== SPCC965.06 (Putative voltage-gated potassium channel subunit beta) in Schizosaccharomyces pombe [O59826] ==

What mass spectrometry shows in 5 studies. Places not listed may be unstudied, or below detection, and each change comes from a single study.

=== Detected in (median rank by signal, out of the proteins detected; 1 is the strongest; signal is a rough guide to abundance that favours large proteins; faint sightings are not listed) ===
  cultured cells  no. 400 of 2400 (3 studies, 250 to 920)

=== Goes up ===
  fission yeast p41-nmt1:slp1 cells grown in EMM; thiamine (4 h, slp1 repression) vs 0 h: 1.7-fold (n=4)
  fission yeast p41-nmt1:slp1 cells grown in EMM; thiamine (5 h, slp1 repression) vs 0 h: 1.7-fold (n=4)
  fission yeast p41-nmt1:slp1 cells grown in EMM; thiamine (6 h, slp1 repression) vs 0 h: 1.8-fold (n=4)
  Schizosaccharomyces pombe whole-cell lysates; phosphate-free medium for 4 h vs before starvation: 4.1-fold
  Schizosaccharomyces pombe whole-cell lysates; phosphate-free medium for 8 h vs before starvation: 6.1-fold
  Schizosaccharomyces pombe whole-cell lysates; phosphate-free medium for 12 h vs before starvation: 6.1-fold
  Schizosaccharomyces pombe whole-cell lysates; phosphate-free medium for 24 h vs before starvation: 5.4-fold
  culture medium of Schizosaccharomyces pombe cells grown in defined synthetic medium for 12 h; phosphate starvation for 12 h vs phosphate-replete medium: 2.7-fold (n=3)